## Large ribosomal subunit protein bL34m (YDR115W) in Saccharomyces cerevisiae

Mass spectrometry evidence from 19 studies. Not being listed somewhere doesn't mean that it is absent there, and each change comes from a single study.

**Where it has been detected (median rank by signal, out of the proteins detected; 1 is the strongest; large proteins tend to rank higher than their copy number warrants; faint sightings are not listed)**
• cultured cells	rank 1800 of 3700 (14 studies, middle half 1700 to 2100)

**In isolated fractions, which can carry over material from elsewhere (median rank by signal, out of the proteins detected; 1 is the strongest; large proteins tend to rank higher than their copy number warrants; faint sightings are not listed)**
• cultured cells, insoluble fraction	rank 560 of 3200 (1 study)
• cultured cells, mitochondria	rank 570 of 2800 (1 study)

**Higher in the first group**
• Zeocin vs untreated, in wild-type cells [whole-cell extract of alpha-factor G1-arrested Saccharomyces cerevisiae cells]: 1.3× (n=3)
• Hsf1 depletion with Msn2/Msn4 deletion vs control strain, at 37 °C for 30 min [Saccharomyces cerevisiae anchor-away strain cells]: 1.7× (n=3)

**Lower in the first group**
• 5 h vs 0 h in sporulation medium [diploid SK1 budding yeast cells]: 1.6× (n=3)
• 10 h vs 0 h in sporulation medium [diploid SK1 budding yeast cells]: 2.7× (n=3)
• PSD1 overexpression import stress vs no stress [whole-cell lysates of W303 yeast expressing V5-Pdr3]: 1.8× (n=3)

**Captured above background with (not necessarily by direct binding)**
• Prp43-TAP pull-down vs untagged control pull-down [TAP pull-downs from Saccharomyces cerevisiae BY4741 cells grown in YPD]: quantified only in Prp43-TAP (n=4)
• FLAG-tagged Jlp2 pull-down vs HA-tagged Jlp2 control [anti-FLAG pull-downs from Saccharomyces cerevisiae cells]: quantified only in Jlp2-FLAG (n=4)